Neurospora crassa pex5 (Peroxisomal targeting signal receptor) [Q7SH09]

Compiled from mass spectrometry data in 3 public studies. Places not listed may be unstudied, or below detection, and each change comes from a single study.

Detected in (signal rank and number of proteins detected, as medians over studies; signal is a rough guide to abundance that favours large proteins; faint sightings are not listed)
* cultured cells — rank 1200 of 3200 (2 studies)
* mycelium — rank 1500 of 3600 (1 study)
* conidia — rank 1700 of 3600 (1 study)